== RPL27A – Large ribosomal subunit protein uL15 in Homo sapiens [P46776] (entries 1 to 251 of 1256) ==

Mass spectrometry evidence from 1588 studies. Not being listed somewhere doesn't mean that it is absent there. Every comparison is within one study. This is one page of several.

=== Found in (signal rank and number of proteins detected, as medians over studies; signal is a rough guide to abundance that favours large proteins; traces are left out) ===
• CD8+ CAR-T cells — rank 17 of 6400 (1 study)
• HEK293A cells — rank 16 of 4400 (1 study)
• brain endothelial cells — rank 34 of 8500 (1 study)
• kidney endothelial cells — rank 35 of 8500 (1 study)
• SK-MEL-2 cells — rank 32 of 6600 (1 study)
• lung endothelial cells — rank 39 of 8500 (1 study)
• lymphoma cell lines — rank 45 of 9100 (1 study)
• ES-2 cells — rank 33 of 4800 (1 study)
• LPS141 cells — rank 39 of 6600 (1 study)
• LP-1 cells — rank 44 of 8100 (1 study)
• OPM-2 cells — rank 44 of 8100 (1 study)
• DU145 cells — rank 38 of 6200 (2 studies, 23 to 54)
• NCI-H660 cells — rank 48 of 9500 (1 study)
• Flp-In 293 cells — rank 44 of 7700 (1 study)
• cardiac microtissue — rank 30 of 3300 (1 study)
• QBI-293 cells — rank 45 of 7000 (1 study)
• iPSC-derived midbrain progenitor cells — rank 45 of 6700 (1 study)
• iPSC-derived cardiomyocyte differentiation culture — rank 37 of 4400 (1 study)
• MEG-01 cells — rank 50 of 7300 (2 studies, 48 to 51)
• blood outgrowth endothelial cells — rank 53 of 8300 (1 study)
• liver endothelial cells — rank 55 of 8400 (1 study)
• cholangiocytes — rank 53 of 7500 (1 study)
• NIH:OVCAR-3 cells — rank 45 of 4900 (1 study)
• endothelial colony forming cells — rank 59 of 8300 (1 study)
• cardiac endothelial cells — rank 63 of 8400 (1 study)
• IGROV1 cells — rank 51 of 5200 (1 study)
• exocrine pancreas — rank 54 of 5800 (2 studies, 42 to 67)
• KM12C cells — rank 62 of 6800 (1 study)
• KM12SM cells — rank 63 of 6700 (1 study)
• limbal epithelial stem cells — rank 50 of 4100 (1 study)
• MFM223 and MDA-MB-231 cells — rank 67 of 6900 (1 study)
• neuroepithelial stem cells — rank 46 of 3200 (1 study)
• trophectoderm-like cells — rank 76 of 8600 (1 study)
• Purkinje cells — rank 48 of 3400 (1 study)
• rectal cancer — rank 54 of 4000 (1 study)
• embryo — rank 30 of 1200 (1 study)
• OVSAHO cells — rank 62 of 5000 (1 study)
• CaOV3 cells — rank 64 of 5000 (1 study)
• A375R cells — rank 69 of 5600 (1 study)
• intermediate monocytes — rank 59 of 4100 (1 study)
• infected red blood cells (Plasmodium falciparum with Homo sapiens) — rank 42 of 1900 (1 study)
• JHOC-5 cells — rank 82 of 6900 (2 studies, 52 to 110)
• A2780 cells — rank 78 of 6100 (4 studies, 36 to 980)
• transplanted colon organoids — rank 70 of 4700 (1 study)
• pluripotent stem cells — rank 79 of 5600 (1 study)
• leukemic stem/progenitor cells — rank 94 of 7800 (1 study)
• KURAMOCHI cells — rank 77 of 5100 (1 study)
• AML cells — rank 84 of 6000 (3 studies, 49 to 420)
• colorectal adenoma — rank 78 of 5200 (2 studies, 76 to 81)
• BEAS-2B cells — rank 78 of 5100 (2 studies, 76 to 81)
• mobilized peripheral blood CD34+ cells — rank 100 of 8300 (1 study)
• hCMEC/D3 cells — rank 82 of 5500 (2 studies, 52 to 110)
• HT-29 cells — rank 96 of 7100 (6 studies, 50 to 2100)
• ventricular zone — rank 59 of 2600 (1 study)
• melanoma — rank 100 of 7300 (3 studies, 99 to 1300)
• iPSC-derived dopaminergic neurons — rank 120 of 8800 (1 study)
• iPSC-derived astrocytes — rank 100 of 6800 (4 studies, 89 to 620)
• colon cancer cells — rank 99 of 6100 (1 study)
• telencephalic organoids — rank 99 of 5900 (1 study)
• NCI-H2030 cells — rank 99 of 5600 (2 studies, 44 to 150)
• HEK293 Flp-In cells — rank 120 of 8400 (1 study)
• imBMEP-A cells — rank 79 of 3500 (1 study)
• HD-MB03 cells — rank 89 of 4300 (2 studies, 59 to 120)
• MOLM-13 cells — rank 96 of 4800 (4 studies, 20 to 250)
• Panc-1 cells — rank 100 of 5300 (7 studies, 74 to 970)
• cortical plate — rank 72 of 2600 (1 study)
• gingival fibroblasts (Homo sapiens with Human alphaherpesvirus 1) — rank 100 of 5200 (1 study)
• H1299 cells — rank 120 of 7300 (3 studies, 97 to 350)
• hTERT RPE-1 cells — rank 120 of 7100 (3 studies, 120 to 1400)
• EGI-1 cells — rank 110 of 5800 (1 study)
• SW480 cells — rank 120 of 6500 (9 studies, middle half 60 to 360)
• AGS cells — rank 110 of 5300 (3 studies, 100 to 170)
• patient-derived tumoroids — rank 130 of 6600 (1 study)
• 1321N1 cells — rank 160 of 11000 (1 study)
• HAP1 cells — rank 130 of 7000 (12 studies, middle half 77 to 900)
• Merkel cell carcinoma xenograft tumor (Homo sapiens with Mus musculus) — rank 160 of 11000 (1 study)
• SK-MEL-239 cells — rank 110 of 4700 (1 study)
• hematopoietic stem cells — rank 94 of 3500 (1 study)
• H460 cells — rank 110 of 4800 (2 studies, 29 to 190)
• Burkitt lymphoma tumor — rank 110 of 4900 (1 study)
• Ramos cells — rank 110 of 4500 (5 studies, 44 to 340)
• Flp-In T-REx 293 cells — rank 150 of 8300 (1 study)
• SK-N-BE(2)-C cells — rank 110 of 4700 (1 study)
• KGN cells — rank 110 of 4100 (3 studies, 85 to 380)
• PSN1 cells — rank 160 of 8900 (1 study)
• MV4-11 cells — rank 130 of 6300 (6 studies, 28 to 320)
• maternal-fetal contact region — rank 59 of 1200 (1 study)
• OV81.2 cells — rank 150 of 7200 (1 study)
• HEL cells — rank 130 of 5500 (1 study)
• differentiated neurons — rank 100 of 3200 (1 study)
• aortic endothelial cells — rank 140 of 6100 (2 studies, 37 to 250)
• thyroid gland — rank 120 of 4000 (3 studies, 110 to 670)
• brain organoids (Homo sapiens with Oropouche virus) — rank 140 of 5200 (1 study)
• induced hepatocytes — rank 150 of 5900 (1 study)
• OCI cells — rank 110 of 2900 (1 study)
• HaCaT cells (Homo sapiens with Human alphaherpesvirus 1) — rank 150 of 5800 (1 study)
• NCI-H292 cells — rank 90 of 2000 (1 study)
• H441 cells — rank 170 of 7600 (3 studies, 74 to 470)
• HepG2 cells — rank 160 of 6000 (20 studies, middle half 86 to 300)
• amniotic fluid cells — rank 110 of 2700 (1 study)
• T-REx-293 cells — rank 180 of 7100 (2 studies, 170 to 180)
• K562 cells — rank 160 of 5900 (24 studies, middle half 69 to 390)
• VL-17A cells — rank 170 of 6100 (1 study)
• HCT-15 cells — rank 170 of 5900 (2 studies, 31 to 300)
• LN-18 cells — rank 110 of 2300 (1 study)
• dentate gyrus — rank 160 of 4900 (1 study)
• microglia — rank 190 of 7200 (1 study)
• 143B cells — rank 150 of 4500 (1 study)
• pancreas — rank 130 of 3600 (6 studies, 4 to 170)
• olfactory neuroepithelial cells — rank 120 of 2900 (1 study)
• BE(2)-C cells — rank 170 of 5400 (2 studies, 110 to 230)
• HBEC3-KT cells — rank 160 of 4600 (1 study)
• CuFi-5 cells — rank 140 of 3700 (1 study)
• aortic smooth muscle cells — rank 170 of 5300 (1 study)
• skin tumor — rank 140 of 3500 (2 studies, 120 to 160)
• HT-1080 cells — rank 170 of 5000 (5 studies, 62 to 440)
• esophageal epithelium — rank 120 of 2500 (1 study)
• double-positive cells — rank 180 of 5800 (1 study)
• neurons — rank 180 of 5800 (1 study)
• SK-HEP-1 cells — rank 140 of 3600 (1 study)
• HEK293 cells — rank 180 of 5500 (52 studies, middle half 74 to 280)
• H4 cells — rank 170 of 5100 (1 study)
• MelJuSo cells — rank 170 of 5000 (2 studies, 50 to 300)
• DAOY cells — rank 190 of 5900 (2 studies, 110 to 260)
• RD cells — rank 220 of 7700 (2 studies, 57 to 380)
• brain microvascular endothelial cells — rank 170 of 4900 (5 studies, 55 to 240)
• AC16 cells — rank 200 of 6500 (2 studies, 77 to 320)
• Huh7 cells (Homo sapiens with Zika virus) — rank 110 of 1800 (1 study)
• blastocyst — rank 190 of 5800 (1 study)
• adipose-derived stem cells — rank 140 of 3100 (1 study)
• cultured adipocytes — rank 190 of 6000 (1 study)
• OVCAR-8 cells — rank 200 of 6000 (3 studies, 160 to 790)
• MM.1S cells — rank 190 of 5600 (8 studies, middle half 72 to 450)
• induced pluripotent stem cells — rank 210 of 7000 (20 studies, middle half 74 to 620)
• hESC-derived organoids — rank 220 of 7200 (1 study)
• stem cell-derived islets — rank 180 of 4700 (1 study)
• UMRC-2 cells — rank 130 of 2400 (1 study)
• BJ-5ta cells — rank 210 of 6400 (1 study)
• H9 embryonic stem cells — rank 180 of 4600 (1 study)
• SNU-387 cells — rank 210 of 6300 (2 studies, 140 to 270)
• bone marrow mesenchymal progenitor cells — rank 160 of 3500 (1 study)
• OVCAR-3 cells — rank 230 of 7300 (3 studies, 36 to 540)
• epithelial cells — rank 140 of 2900 (1 study)
• LS174T cells — rank 190 of 4700 (2 studies, 76 to 300)
• oral squamous cell carcinoma — rank 180 of 4600 (1 study)
• LNCaP cells — rank 190 of 5000 (8 studies, middle half 68 to 530)
• bone marrow — rank 170 of 3800 (2 studies, 130 to 210)
• OCI-AML2 cells — rank 200 of 5200 (2 studies, 140 to 260)
• SK-N-BE(2) cells — rank 220 of 6600 (2 studies, 120 to 320)
• Huh7 cells — rank 220 of 6500 (14 studies, middle half 93 to 330)
• SD-1 cells — rank 210 of 5700 (1 study)
• OCI-AML3 cells — rank 180 of 4300 (3 studies, 120 to 280)
• H292 cells — rank 120 of 1700 (1 study)
• Jurkat cells — rank 200 of 5000 (20 studies, middle half 94 to 400)
• HCC1937 cells — rank 180 of 4100 (1 study)
• SEM cells — rank 260 of 8100 (1 study)
• fibroblasts — rank 220 of 5700 (6 studies, 47 to 1100)
• lung adenocarcinoma cells — rank 220 of 5600 (3 studies, 130 to 220)
• iPSC-derived cardiac cells — rank 240 of 6800 (1 study)
• liver metastasis — rank 240 of 7000 (1 study)
• A375 cells — rank 220 of 5600 (16 studies, middle half 110 to 300)
• CD4+ CAR-T cells — rank 210 of 5100 (1 study)
• iPSC-derived neurons — rank 240 of 6800 (6 studies, 47 to 760)
• skin organoid epidermis — rank 250 of 7100 (1 study)
• OMM2.5 cells — rank 170 of 3400 (1 study)
• OV231 cells — rank 250 of 7200 (1 study)
• HUVEC — rank 230 of 6300 (6 studies, 44 to 390)
• colon goblet cells — rank 240 of 6800 (1 study)
• induced neurons — rank 230 of 6200 (5 studies, 71 to 650)
• neural stem cells — rank 270 of 8400 (2 studies, 120 to 420)
• Huh7 cells (Homo sapiens with Dengue virus) — rank 130 of 1800 (1 study)
• BT40 cells — rank 200 of 4600 (1 study)
• LGG275 astrocytoma cells — rank 220 of 5300 (1 study)
• LS180 cells — rank 310 of 11000 (1 study)
• HMEC-1 cells — rank 170 of 3300 (1 study)
• JSQ-3 cells — rank 170 of 3300 (1 study)
• LS1034 cells — rank 270 of 7900 (1 study)
• glioma stem cells — rank 250 of 7000 (3 studies, 190 to 620)
• A549-ACE2 cells (Homo sapiens with Severe acute respiratory syndrome-related coronavirus) — rank 230 of 5700 (1 study)
• MCF10A cells — rank 180 of 3400 (11 studies, middle half 100 to 260)
• C3A cells — rank 180 of 3400 (1 study)
• metastatic pancreatic ductal adenocarcinoma tumor — rank 260 of 7000 (1 study)
• CHP-212 cells — rank 140 of 1900 (1 study)
• T24 cells — rank 200 of 4400 (4 studies, 31 to 1000)
• breast tumor — rank 190 of 3700 (8 studies, middle half 130 to 360)
• endometrial organoids — rank 100 of 1100 (1 study)
• HUVEC-CS cells — rank 240 of 5900 (1 study)
• AML blasts — rank 240 of 5800 (2 studies, 38 to 440)
• bone marrow mesenchymal stromal cells — rank 220 of 4800 (2 studies, 170 to 270)
• neural progenitor cells — rank 240 of 5700 (5 studies, 100 to 790)
• SiHa cells (Homo sapiens with Human papillomavirus type 16) — rank 200 of 3900 (1 study)
• LX-2 cells — rank 270 of 7300 (2 studies, 46 to 500)
• stratum corneum — rank 190 of 3500 (1 study)
• tumor pericytes — rank 240 of 5600 (1 study)
• cultured cancer cells — rank 300 of 8300 (1 study)
• KG-1a cells — rank 250 of 6000 (1 study)
• MDA-MB-415 cells — rank 210 of 4000 (1 study)
• Huh7 cells (Homo sapiens with Poliovirus) — rank 140 of 1800 (1 study)
• intestinal organoid monolayers (Homo sapiens with microbial community) — rank 260 of 6300 (1 study)
• teratoma — rank 190 of 3400 (1 study)
• SK-MEL-28 cells — rank 280 of 7000 (2 studies, 270 to 280)
• LN-229 cells — rank 150 of 2000 (2 studies, 100 to 190)
• iPSC-derived endothelial cells — rank 270 of 6700 (1 study)
• A431/CCKBR cells — rank 200 of 3500 (1 study)
• AMO-1 cells — rank 210 of 3900 (2 studies, 200 to 220)
• activated CD4+ T cells — rank 200 of 3400 (1 study)
• SIG-M5 cells — rank 260 of 5800 (1 study)
• menstrual blood-derived mesenchymal stem cells — rank 120 of 1300 (1 study)
• melanoma tumor — rank 180 of 2700 (1 study)
• pelvis bone marrow — rank 250 of 5500 (1 study)
• SU-DIPGXIII cells — rank 170 of 2600 (1 study)
• cardiac organoids — rank 250 of 5200 (2 studies, 220 to 280)
• intrahepatic cholangiocarcinoma cell lines — rank 180 of 2700 (1 study)
• low-grade serous ovarian carcinoma cell lines — rank 260 of 5500 (1 study)
• KG-1 cells — rank 270 of 6000 (1 study)
• T cells — rank 210 of 3700 (7 studies, 59 to 700)
• MD55A3 cells — rank 310 of 7700 (1 study)
• granulosa cells — rank 220 of 4000 (4 studies, 77 to 1600)
• embryonic stem cells — rank 300 of 7100 (6 studies, 55 to 2300)
• RCC4 cells — rank 280 of 6300 (1 study)
• prostate cancer cells — rank 240 of 4500 (4 studies, 50 to 560)
• spleen — rank 200 of 3200 (1 study)
• PC-3 cells — rank 280 of 5800 (10 studies, middle half 120 to 450)
• SK-BR-3 cells — rank 270 of 5600 (3 studies, 270 to 2100)
• diffuse intrinsic pontine glioma cells — rank 190 of 2600 (1 study)
• HCT116 cells — rank 260 of 5100 (34 studies, middle half 190 to 540)
• patient-derived glioblastoma cells — rank 240 of 4100 (1 study)
• SQ20B cells — rank 210 of 3200 (1 study)
• U-87 MG cells — rank 260 of 5200 (4 studies, 47 to 470)
• HEL92.1.7 cells — rank 280 of 5800 (1 study)
• RKO cells — rank 270 of 5200 (9 studies, middle half 190 to 330)
• liver sinusoidal endothelial cells — rank 310 of 6800 (1 study)
• brainstem organoids — rank 210 of 3000 (1 study)
• Mono-Mac-6 cells — rank 300 of 6000 (1 study)
• Huh-7 Lunet cells — rank 200 of 2700 (1 study)
• DLD-1 cells — rank 240 of 3800 (9 studies, middle half 100 to 320)
• DKFZ-BT40 cells — rank 290 of 5600 (1 study)
• A549-ACE2 cells — rank 290 of 5700 (3 studies, 230 to 1700)
• gastric cancer cell lines — rank 340 of 7500 (1 study)
• A1847 cells — rank 260 of 4400 (1 study)
• H1792 cells — rank 210 of 2900 (1 study)
• RPE1 cells — rank 210 of 3000 (6 studies, 110 to 400)
• LUHMES cells — rank 270 of 4700 (2 studies, 17 to 520)
• SW620 cells — rank 280 of 5000 (6 studies, 53 to 1300)
• umbilical vein endothelial cells — rank 250 of 4100 (6 studies, 130 to 430)
• A549-ACE2 cells (Homo sapiens with Severe acute respiratory syndrome coronavirus 2) — rank 300 of 5700 (3 studies, 260 to 1800)
• naive T cells — rank 290 of 5400 (1 study)
• MM6 cells — rank 300 of 5900 (1 study)
• A549 cells — rank 310 of 6200 (31 studies, middle half 160 to 500)
• SK-MEL-147 cells — rank 360 of 8000 (1 study)
• PLB-985 cells — rank 310 of 5900 (1 study)